**Myo1c Unconventional myosin-Ic, Rattus norvegicus [Q63355]**

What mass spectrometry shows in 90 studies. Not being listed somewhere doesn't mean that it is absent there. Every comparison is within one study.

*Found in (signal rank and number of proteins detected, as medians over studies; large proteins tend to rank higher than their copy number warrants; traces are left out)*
- submandibular gland | no. 52 of 4700 (1 study)
- cardiac fibroblasts | no. 81 of 2800 (1 study)
- glomerulus | no. 170 of 6200 (1 study)
- Sertoli cells | no. 170 of 4400 (1 study)
- biotube graft | no. 100 of 1600 (1 study)
- tendon | no. 48 of 220 (1 study)
- lung | no. 250 of 5100 (3 studies, 140 to 300)
- astrocytes | no. 160 of 2200 (2 studies, 110 to 220)
- bone marrow mesenchymal stromal cells | no. 310 of 7300 (1 study)
- cardiomyocytes | no. 230 of 3500 (4 studies, 180 to 1500)
- cardiomyocyte-neuron co-culture | no. 220 of 2500 (1 study)
- urine | no. 210 of 1900 (1 study)
- R28 cells | no. 380 of 4200 (1 study)
- heart ventricle | no. 300 of 2100 (1 study)
- C6 cells | no. 240 of 1300 (1 study)
- NR8383 cells | no. 410 of 3700 (2 studies, 330 to 480)
- colon | no. 310 of 1800 (1 study)
- neurointermediate lobe of pituitary | no. 630 of 7400 (2 studies, 520 to 750)
- kidney tubules | no. 610 of 5900 (1 study)
- atrial cardiomyocytes | no. 590 of 4400 (1 study)
- ovary | no. 440 of 2400 (1 study)
- tibialis anterior muscle | no. 240 of 640 (1 study)
- heart left ventricle | no. 570 of 3400 (3 studies, 320 to 830)
- heart | no. 570 of 3100 (12 studies, middle half 450 to 680)
- NR8383 macrophages | no. 420 of 1300 (1 study)
- prostate | no. 720 of 3900 (1 study)
- trigeminal ganglion | no. 820 of 4800 (1 study)
- INS-1 cells | no. 910 of 5000 (1 study)
- kidney | no. 830 of 4000 (6 studies, 640 to 1600)
- primitive heart tube | no. 1200 of 7100 (1 study)
- spleen | no. 740 of 2600 (1 study)
- INS-1 832/13 cells | no. 830 of 3200 (1 study)
- skeletal muscle | no. 750 of 2600 (2 studies, 750 to 760)
- PC12 cells | no. 990 of 3700 (2 studies, 810 to 1200)
- skin | no. 470 of 780 (1 study)
- cochlea | no. 780 of 2000 (1 study)
- muscle | no. 680 of 1400 (1 study)
- right ventricle | no. 1200 of 3200 (2 studies, 380 to 2000)
- frontal cortex | no. 1800 of 6700 (1 study)
- blood | no. 840 of 1400 (1 study)
- liver | no. 1400 of 3300 (11 studies, middle half 1200 to 1500)
- left atrium | no. 2000 of 5600 (1 study)
- testis | no. 1500 of 2900 (3 studies, 1200 to 2400)
- cerebellum molecular layer | no. 2000 of 5100 (1 study)
- cerebral cortex | no. 1800 of 3900 (1 study)
- left ventricle | no. 2100 of 5400 (1 study)
- lateral septum | no. 1800 of 3800 (1 study)
- right atrium | no. 2300 of 5700 (1 study)
- heart primordium | no. 2600 of 7200 (1 study)
- thymus | no. 1900 of 3800 (1 study)
- cerebellar white matter | no. 2500 of 4900 (1 study)
- hippocampus | no. 3200 of 8000 (3 studies, 2700 to 3200)
- INS-1E cells | no. 2900 of 6300 (2 studies, 1100 to 4600)
- spinal cord | no. 2900 of 6200 (3 studies, 2700 to 3000)
- RCS cells | no. 2200 of 3400 (1 study)
- brain | no. 2900 of 5500 (2 studies, 2000 to 3800)
- spermatids | no. 2600 of 4200 (1 study)
- medial amygdala | no. 2700 of 4500 (1 study)
- medial prefrontal cortex | no. 2900 of 4500 (1 study)
- cortical neurons | no. 3200 of 4700 (1 study)

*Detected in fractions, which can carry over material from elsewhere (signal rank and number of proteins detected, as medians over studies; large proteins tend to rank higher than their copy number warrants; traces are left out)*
- L6 myoblasts, membranes | no. 110 of 6200 (1 study)
- right ventricle, mitochondria | no. 280 of 2500 (1 study)
- PC12 cells, culture medium | no. 340 of 1900 (1 study)
- cardiomyocytes, membranes and myofilaments | no. 360 of 1500 (1 study)
- spermatids, manchette | no. 400 of 1700 (1 study)
- INS-1E cells, nucleus | no. 1100 of 9300 (1 study)
- cultured neuronal cells, culture medium | no. 740 of 2900 (1 study)

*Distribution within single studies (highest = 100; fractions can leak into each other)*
- lung 100, kidney 25, heart 25, spleen 14, down to brain 3
- lung 100, kidney 38, skeletal muscle 32, testis 7
- microvascular fragment spheroids 100, angiotumoroids 55, tumor cell spheroids 34
- fractions of INS-1E cells: nucleus 100, cytoplasm 20, whole 8, membranes 8

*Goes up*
- angiotumoroids of primary rat breast tumor cells co-cultured with adipose-derived microvascular fragments in low-attachment culture vs spheroids of primary rat breast tumor cells grown in low-attachment culture; angiotumoroid (tumor cells plus microvascular fragments) vs tumor cell spheroid: 1.6-fold (n=4)
- membrane-enriched fraction of rat L6 myoblast cell line differentiated into myotubes; 3 days of differentiation vs undifferentiated myoblasts: 1.5-fold (n=3)
- neonatal rat ventricular myocytes in culture; Tbx18 transduction vs GFP transduction: 1.4-fold (n=5)
- rat PC12 cells (total cell lysate); ATG5 knockout vs wild type: 3.7-fold (n=3)

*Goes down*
- angiotumoroids of primary rat breast tumor cells co-cultured with adipose-derived microvascular fragments in low-attachment culture vs spheroids of rat adipose-derived microvascular fragments grown in low-attachment culture; angiotumoroid (tumor cells plus microvascular fragments) vs microvascular fragment spheroid: 1.8-fold (n=4)
- colon tissue of rats; TNBS-induced ulcerative colitis vs untreated control: 1.6-fold (n=3)

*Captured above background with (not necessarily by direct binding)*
- RFP-Trap pull-downs from neonatal rat ventricular myocytes; PDE2A2-mCherry pull-down vs mCherry alone: 2.7-fold (n=3)
- RFP-Trap pull-downs from neonatal rat ventricular myocytes; PDE3A1-mCherry pull-down vs mCherry alone: 12-fold (n=3)
- RFP-Trap pull-downs from neonatal rat ventricular myocytes; PDE3A2-mCherry pull-down vs mCherry alone: 13-fold (n=3)

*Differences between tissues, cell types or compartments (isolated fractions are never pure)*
- Rattus norvegicus; C6 glioma cells vs astrocytes: 6.9-fold lower (n=11)
- Rattus norvegicus; cardiac fibroblasts vs cardiomyocytes: 2.2-fold higher (n=3)
- Rattus norvegicus INS-1E cells; cytoplasm vs total lysate: 1.8-fold higher (n=3)
- Rattus norvegicus INS-1E cells; nucleus vs total lysate: 11-fold higher (n=3)
- Rattus norvegicus; kidney vs lung: 3.6-fold lower (n=8, technical repeats)
- Rattus norvegicus; tubules vs glomeruli, after ex vivo perifusion: 4.3-fold lower (n=3)
- Rattus norvegicus; liver vs brain: 2.2-fold higher (n=8, technical repeats)
- Rattus norvegicus; lung vs kidney: 2.5-fold higher (n=4)
- Rattus norvegicus; skeletal muscle vs liver, both fresh frozen: 2.8-fold higher (n=4)
- Rattus norvegicus; testis vs kidney: 5.1-fold lower (n=4)

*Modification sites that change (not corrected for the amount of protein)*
- S10 phosphorylation (Q63355): differentiated rat L6 myotubes; DNP vs untreated: 2.3-fold higher (n=4)
- S10 phosphorylation (Q63355): differentiated rat L6 myotubes; aripiprazole vs untreated: 2.8-fold higher (n=4)